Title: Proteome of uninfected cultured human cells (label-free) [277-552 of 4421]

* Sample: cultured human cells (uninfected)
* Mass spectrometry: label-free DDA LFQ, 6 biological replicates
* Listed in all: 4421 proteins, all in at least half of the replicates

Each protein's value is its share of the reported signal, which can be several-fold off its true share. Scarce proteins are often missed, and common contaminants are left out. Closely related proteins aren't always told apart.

* SPTAN1, Spectrin alpha chain, non-erythrocytic 1  0.077%
* PRPF19, Pre-mRNA-processing factor 19  0.077%
* MCM3, DNA replication licensing factor MCM3  0.077%
* FUS, RNA-binding protein FUS  0.077%
* PSMA1, Proteasome subunit alpha type-1  0.076%
* RPS21, Small ribosomal subunit protein eS21  0.076%
* PCBP2, Poly(rC) binding protein 2  0.076%
* PCNA, Proliferating cell nuclear antigen  0.075%
* CA2, Carbonic anhydrase 2  0.074%
* ERH, Enhancer of rudimentary homolog  0.074%
* NUMA1, Nuclear mitotic apparatus protein 1  0.073%
* PSAT1, Phosphoserine aminotransferase  0.073%
* FLNB, Filamin-B  0.073%
* H1-4, Histone H1.4  0.073%
* HADHA, Trifunctional enzyme subunit alpha, mitochondrial  0.073%
* MCM2, DNA replication licensing factor MCM2  0.072%
* DYNC1H1, Cytoplasmic dynein 1 heavy chain 1  0.072%
* MCM4, DNA replication licensing factor MCM4  0.071%
* DDX1, ATP-dependent RNA helicase DDX1  0.071%
* SLC25A5, ADP/ATP translocase 2  0.07%
* SNRPD2, Small nuclear ribonucleoprotein Sm D2  0.069%
* YWHAQ, 14-3-3 protein theta  0.069%
* ALYREF, Aly/REF export factor  0.069%
* UCHL1, Ubiquitin carboxyl-terminal hydrolase isozyme L1  0.069%
* MCM6, DNA replication licensing factor MCM6  0.068%
* TRA2B, Transformer-2 protein homolog beta  0.068%
* EIF3C/EIF3CL, Eukaryotic translation initiation factor 3 subunit C  0.068%
* SF3A1, Splicing factor 3A subunit 1  0.068%
* MCM7, DNA replication licensing factor MCM7  0.068%
* LRRC59, Leucine-rich repeat-containing protein 59  0.068%
* TXN, Thioredoxin  0.068%
* GMPS, GMP synthase [glutamine-hydrolyzing]  0.067%
* PRPF8, Pre-mRNA-processing-splicing factor 8  0.067%
* RPLP1, Large ribosomal subunit protein P1  0.067%
* EIF4A3, Eukaryotic initiation factor 4A-III  0.067%
* H3-7, Histone H3-7  0.067%
* EIF4H, Eukaryotic translation initiation factor 4H  0.067%
* PRDX3, Thioredoxin-dependent peroxide reductase, mitochondrial  0.067%
* EIF4B, Eukaryotic translation initiation factor 4B  0.067%
* KPNA2, Importin subunit alpha-1  0.067%
* SPTBN1, Spectrin beta chain, non-erythrocytic 1  0.066%
* PPIB, Peptidyl-prolyl cis-trans isomerase B  0.066%
* PSMD11, 26S proteasome non-ATPase regulatory subunit 11  0.066%
* ELAVL1, ELAV-like protein 1  0.066%
* COX4I1, Cytochrome c oxidase subunit 4 isoform 1, mitochondrial  0.065%
* PSMA7, Proteasome subunit alpha type-7  0.065%
* SMC3, Structural maintenance of chromosomes protein 3  0.065%
* TRAP1, Heat shock protein 75 kDa, mitochondrial  0.065%
* ANXA2/ANXA2P2, Annexin A2  0.064%
* RPS29, Small ribosomal subunit protein uS14  0.064%
* H2AC6, Histone H2A type 1-C  0.064%
* RANGAP1, Ran GTPase-activating protein 1  0.064%
* ARHGDIA, Rho GDP-dissociation inhibitor 1  0.064%
* HNRNPF, Heterogeneous nuclear ribonucleoprotein F  0.064%
* PDCD6IP, Programmed cell death 6-interacting protein  0.064%
* EIF3I, Eukaryotic translation initiation factor 3 subunit I  0.064%
* TMPO, Lamina-associated polypeptide 2, isoform alpha  0.063%
* HINT1, Adenosine 5'-monophosphoramidase HINT1  0.063%
* RPL37A, Large ribosomal subunit protein eL43  0.063%
* OAT, Ornithine aminotransferase, mitochondrial  0.063%
* NOP56, Nucleolar protein 56  0.062%
* SNRPD3, Small nuclear ribonucleoprotein Sm D3  0.062%
* RPL38, Large ribosomal subunit protein eL38  0.062%
* YWHAB, 14-3-3 protein beta/alpha  0.062%
* TOP1, DNA topoisomerase 1  0.061%
* SHMT2, Serine hydroxymethyltransferase, mitochondrial  0.061%
* ANP32A, Acidic leucine-rich nuclear phosphoprotein 32 family member A  0.061%
* NACA, Nascent polypeptide-associated complex subunit alpha  0.061%
* CALM3/CALM2/CALM1, Calmodulin-3  0.061%
* SRSF6, Serine/arginine-rich splicing factor 6  0.061%
* GLO1, Lactoylglutathione lyase  0.061%
* NUDC, Nuclear migration protein nudC  0.061%
* DDX46, Probable ATP-dependent RNA helicase DDX46  0.06%
* CBX3, Chromobox protein homolog 3  0.06%
* RPL36, Large ribosomal subunit protein eL36  0.06%
* ACAT1, Acetyl-CoA acetyltransferase, mitochondrial  0.06%
* DNAJC8, DnaJ homolog subfamily C member 8  0.06%
* CHD4, Chromodomain-helicase-DNA-binding protein 4  0.059%
* PDCD5, Programmed cell death protein 5  0.059%
* PFAS, Phosphoribosylformylglycinamidine synthase  0.059%
* RPS24, Small ribosomal subunit protein eS24  0.059%
* LMNB2, Lamin-B2  0.059%
* MAT2A, S-adenosylmethionine synthase isoform type-2  0.059%
* PGRMC1, Membrane-associated progesterone receptor component 1  0.059%
* VDAC2, Non-selective voltage-gated ion channel VDAC2  0.058%
* SRSF9, Serine/arginine-rich splicing factor 9  0.058%
* NOP2, 28S rRNA (cytosine(4447)-C(5))-methyltransferase  0.057%
* GOT2, Aspartate aminotransferase, mitochondrial  0.057%
* RPS15, Small ribosomal subunit protein uS19  0.057%
* HNRNPH3, Heterogeneous nuclear ribonucleoprotein H3  0.057%
* RANBP2, E3 SUMO-protein ligase RanBP2  0.056%
* DNAJA1, DnaJ homolog subfamily A member 1  0.056%
* PSMC3, 26S proteasome regulatory subunit 6A  0.056%
* UQCRC1, Cytochrome b-c1 complex subunit 1, mitochondrial  0.056%
* SNRPB/SNRPN, Small nuclear ribonucleoprotein-associated proteins B and B'  0.056%
* ATAD3A, ATPase family AAA domain-containing protein 3A  0.056%
* DDX18, ATP-dependent RNA helicase DDX18  0.054%
* MAP4, Microtubule-associated protein 4  0.054%
* FKBP3, Peptidyl-prolyl cis-trans isomerase FKBP3  0.054%
* PTGES3, Prostaglandin E synthase 3  0.054%
* EIF2S3/EIF2S3B, Eukaryotic translation initiation factor 2 subunit 3  0.054%
* SNRNP200, U5 small nuclear ribonucleoprotein 200 kDa helicase  0.053%
* EIF1AX/EIF1AY, Eukaryotic translation initiation factor 1A, X-chromosomal  0.053%
* PSME3, Proteasome activator complex subunit 3  0.053%
* LAP3, Cytosol aminopeptidase  0.053%
* PPP2R1A, Serine/threonine-protein phosphatase 2A 65 kDa regulatory subunit A alpha isoform  0.053%
* PRRC2C, Protein PRRC2C  0.053%
* HADHB, Trifunctional enzyme subunit beta, mitochondrial  0.053%
* SF3A3, Splicing factor 3A subunit 3  0.053%
* RPS26/RPS26P11, Small ribosomal subunit protein eS26  0.052%
* RCC2, Protein RCC2  0.052%
* TFAM, Transcription factor A, mitochondrial  0.052%
* TPT1, Translationally-controlled tumor protein  0.052%
* PSMC5, 26S proteasome regulatory subunit 8  0.052%
* SAFB2, Scaffold attachment factor B2  0.052%
* RPS27, Small ribosomal subunit protein eS27  0.052%
* PABPC4, Polyadenylate-binding protein 4  0.052%
* DNAJC7, DnaJ homolog subfamily C member 7  0.052%
* RPN1, Dolichyl-diphosphooligosaccharide--protein glycosyltransferase subunit 1  0.052%
* TMSB10, Thymosin beta-10  0.052%
* CAPRIN1, Caprin-1  0.052%
* MCM5, DNA replication licensing factor MCM5  0.051%
* DIS3, Exosome complex exonuclease RRP44  0.051%
* COX5A, Cytochrome c oxidase subunit 5A, mitochondrial  0.051%
* MARCKSL1, MARCKS-related protein  0.051%
* EZR, Ezrin  0.051%
* EFTUD2, 116 kDa U5 small nuclear ribonucleoprotein component  0.051%
* SAFB, Scaffold attachment factor B1  0.05%
* GDI2, Rab GDP dissociation inhibitor beta  0.05%
* B4DLN1, Mitochondrial dicarboxylate carrier  0.05%
* AARS1, Alanine--tRNA ligase, cytoplasmic  0.05%
* HSD17B10, 3-hydroxyacyl-CoA dehydrogenase type-2  0.05%
* SUB1, Activated RNA polymerase II transcriptional coactivator p15  0.05%
* PPM1G, Protein phosphatase 1G  0.049%
* DUT, Deoxyuridine 5'-triphosphate nucleotidohydrolase, mitochondrial  0.049%
* ACIN1, Apoptotic chromatin condensation inducer in the nucleus  0.049%
* MYBBP1A, Myb-binding protein 1A  0.049%
* SRSF4, Serine/arginine-rich splicing factor 4  0.049%
* PDCD11, Protein RRP5 homolog  0.049%
* HMGB3, High mobility group protein B3  0.048%
* SMARCA5, SWI/SNF-related matrix-associated actin-dependent regulator of chromatin subfamily A member 5  0.048%
* CIRBP, Cold-inducible RNA-binding protein  0.048%
* PSMA6, Proteasome subunit alpha type-6  0.048%
* PHF6, PHD finger protein 6  0.048%
* ATP5IF1, ATPase inhibitor, mitochondrial  0.048%
* SMC2, Structural maintenance of chromosomes protein 2  0.048%
* LMNA, Prelamin-A/C  0.047%
* ADAR, Double-stranded RNA-specific adenosine deaminase  0.047%
* SRRT, Serrate RNA effector molecule homolog  0.047%
* EIF3D, Eukaryotic translation initiation factor 3 subunit D  0.047%
* UBAP2L, Ubiquitin-associated protein 2-like  0.047%
* SRP14, Signal recognition particle 14 kDa protein  0.047%
* C1QBP, Complement component 1 Q subcomponent-binding protein, mitochondrial  0.047%
* CKAP4, Cytoskeleton-associated protein 4  0.047%
* PRDX4, Peroxiredoxin-4  0.047%
* TXNDC5, Thioredoxin domain-containing protein 5  0.046%
* ATP5PD, ATP synthase peripheral stalk subunit d, mitochondrial  0.046%
* RBBP7, Histone-binding protein RBBP7  0.046%
* ANXA5, Annexin A5  0.046%
* ILF2, Interleukin enhancer-binding factor 2  0.046%
* GNL3, Guanine nucleotide-binding protein-like 3  0.045%
* CYCS, Cytochrome c  0.045%
* SF3B3, Splicing factor 3B subunit 3  0.045%
* PPIF, Peptidyl-prolyl cis-trans isomerase F, mitochondrial  0.045%
* H1-3, Histone H1.3  0.045%
* CDC37, Hsp90 co-chaperone Cdc37  0.045%
* FEN1, Flap endonuclease 1  0.045%
* UQCRC2, Cytochrome b-c1 complex subunit 2, mitochondrial  0.045%
* PSMC4, 26S proteasome regulatory subunit 6B  0.045%
* RARS1, Arginine--tRNA ligase, cytoplasmic  0.044%
* MAPRE1, Microtubule-associated protein RP/EB family member 1  0.044%
* G3BP2, Ras GTPase-activating protein-binding protein 2  0.044%
* SSRP1, FACT complex subunit SSRP1  0.044%
* PSMC6, 26S proteasome regulatory subunit 10B  0.044%
* RRP1B, Ribosomal RNA processing protein 1 homolog B  0.044%
* SRSF7, Serine/arginine-rich splicing factor 7  0.043%
* DBN1, Drebrin  0.043%
* HMGN2, Non-histone chromosomal protein HMG-17  0.043%
* MTA2, Metastasis-associated protein MTA2  0.043%
* ATXN2L, Ataxin-2-like protein  0.043%
* PNN, Pinin  0.043%
* SUMO2, Small ubiquitin-related modifier 2  0.043%
* MACROH2A1, Core histone macro-H2A.1  0.043%
* RPL36A, Large ribosomal subunit protein eL42  0.043%
* TXLNA, Alpha-taxilin  0.043%
* TOMM70, Mitochondrial import receptor subunit TOM70  0.043%
* TCOF1, Treacle protein  0.043%
* SEPTIN2, Septin-2  0.042%
* TOP2A, DNA topoisomerase 2-alpha  0.042%
* SF1, Splicing factor 1  0.042%
* VCL, Vinculin  0.042%
* CDC5L, Cell division cycle 5-like protein  0.042%
* CS, Citrate synthase, mitochondrial  0.042%
* PSMA5, Proteasome subunit alpha type-5  0.042%
* PGD, 6-phosphogluconate dehydrogenase, decarboxylating  0.041%
* GRPEL1, GrpE protein homolog 1, mitochondrial  0.041%
* GSPT1, Eukaryotic peptide chain release factor GTP-binding subunit ERF3A  0.041%
* SEPTIN7, Septin-7  0.041%
* ERP29, Endoplasmic reticulum resident protein 29  0.041%
* FH, Fumarate hydratase, mitochondrial  0.041%
* CTTN, Src substrate cortactin  0.041%
* GLUD1/GLUD2, Glutamate dehydrogenase 1, mitochondrial  0.041%
* TARDBP, TAR DNA-binding protein 43  0.041%
* SMC4, Structural maintenance of chromosomes protein 4  0.041%
* KIF5B, Kinesin-1 heavy chain  0.041%
* NOP58, Nucleolar protein 58  0.04%
* MYL6, Myosin light polypeptide 6  0.04%
* SARNP, SAP domain-containing ribonucleoprotein  0.04%
* STOML2, Stomatin-like protein 2, mitochondrial  0.04%
* PSMA2, Proteasome subunit alpha type-2  0.04%
* CHCHD3, MICOS complex subunit MIC19  0.04%
* HUWE1, E3 ubiquitin-protein ligase HUWE1  0.039%
* SLC3A2, Amino acid transporter heavy chain SLC3A2  0.039%
* AKR1B1, Aldo-keto reductase family 1 member B1  0.039%
* PCMT1, Protein-L-isoaspartate(D-aspartate) O-methyltransferase  0.039%
* PRPS1, Ribose-phosphate pyrophosphokinase 1  0.039%
* MTHFD1L, Monofunctional C1-tetrahydrofolate synthase, mitochondrial  0.039%
* BCAP31, B-cell receptor-associated protein 31  0.038%
* CBR1, Carbonyl reductase [NADPH] 1  0.038%
* RRBP1, Ribosome-binding protein 1  0.038%
* CBS, Cystathionine beta-synthase  0.038%
* ABCE1, ATP-binding cassette sub-family E member 1  0.038%
* SNRPF, Small nuclear ribonucleoprotein F  0.038%
* TCERG1, Transcription elongation regulator 1  0.038%
* HYOU1, Hypoxia up-regulated protein 1  0.038%
* GARS1, Glycine--tRNA ligase  0.038%
* TALDO1, Transaldolase  0.038%
* ANXA6, Annexin A6  0.038%
* RALY, RNA-binding protein Raly  0.038%
* PFDN2, Prefoldin subunit 2  0.037%
* HCFC1, Host cell factor 1  0.037%
* FUBP3, Far upstream element-binding protein 3  0.037%
* RPA1, Replication protein A 70 kDa DNA-binding subunit  0.037%
* STRAP, Serine-threonine kinase receptor-associated protein  0.037%
* FARSB, Phenylalanine--tRNA ligase beta subunit  0.037%
* U2AF2, Splicing factor U2AF 65 kDa subunit  0.037%
* BOLA2, BolA-like protein 2  0.037%
* HDGF, Hepatoma-derived growth factor  0.036%
* PSMC1, 26S proteasome regulatory subunit 4  0.036%
* RBM4, RNA-binding protein 4  0.036%
* DHX30, ATP-dependent RNA helicase DHX30  0.036%
* SLIRP, SRA stem-loop-interacting RNA-binding protein, mitochondrial  0.036%
* COPA, Coatomer subunit alpha  0.036%
* GTF2I, General transcription factor II-I  0.036%
* PES1, Pescadillo homolog  0.036%
* OLA1, Obg-like ATPase 1  0.036%
* PLEC, Plectin  0.036%
* U2AF1, Splicing factor U2AF 35 kDa subunit  0.036%
* SNRPG/SNRPGP15, Small nuclear ribonucleoprotein G  0.036%
* UBTF, Nucleolar transcription factor 1  0.036%
* CCDC124, Coiled-coil domain-containing protein 124  0.036%
* PUF60, Poly(U)-binding-splicing factor PUF60  0.036%
* FAU, Ubiquitin-like FUBI-ribosomal protein eS30 fusion protein  0.036%
* RAB11B, Ras-related protein Rab-11B  0.036%
* PGAM5, Serine/threonine-protein phosphatase PGAM5, mitochondrial  0.036%
* DCTN2, Dynactin subunit 2  0.035%
* SNRPD1, Small nuclear ribonucleoprotein Sm D1  0.035%
* EMD, Emerin  0.035%
* DDX19A, ATP-dependent RNA helicase DDX19A  0.035%
* SRSF5, Serine/arginine-rich splicing factor 5  0.035%
* ETFB, Electron transfer flavoprotein subunit beta  0.035%
* NSFL1C, NSFL1 cofactor p47  0.035%
* RTRAF, RNA transcription, translation and transport factor protein  0.035%
* EIF3B, Eukaryotic translation initiation factor 3 subunit B  0.035%
* ECHS1, Enoyl-CoA hydratase, mitochondrial  0.035%
* LETM1, Mitochondrial proton/calcium exchanger protein  0.035%
* CLIC1, Chloride intracellular channel protein 1  0.035%
* SDHA, Succinate dehydrogenase [ubiquinone] flavoprotein subunit, mitochondrial  0.035%
* IQGAP1, Ras GTPase-activating-like protein IQGAP1  0.035%
* MRTO4, mRNA turnover protein 4 homolog  0.034%
* PDHA1, Pyruvate dehydrogenase E1 component subunit alpha, somatic form, mitochondrial  0.034%
* RHOA, Transforming protein RhoA  0.034%
* ETFA, Electron transfer flavoprotein subunit alpha, mitochondrial  0.034%
* UPF1, Regulator of nonsense transcripts 1  0.034%
* H1-10, Histone H1.10  0.034%
* CKAP5, Cytoskeleton-associated protein 5  0.034%